Salmo salar LOC106599563, Serotransferrin-1-like

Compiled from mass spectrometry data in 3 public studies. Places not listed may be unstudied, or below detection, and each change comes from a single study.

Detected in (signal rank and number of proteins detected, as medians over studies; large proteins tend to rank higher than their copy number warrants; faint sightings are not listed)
• blood plasma  no. 84 of 370 (1 study)
• blood serum  no. 110 of 440 (1 study)
• pituitary gland  no. 1500 of 9400 (1 study)
• medulla oblongata  no. 2900 of 9100 (1 study)
• telencephalon  no. 3100 of 9700 (1 study)
• optic tectum  no. 3800 of 9400 (1 study)
• cerebellum  no. 4400 of 9300 (1 study)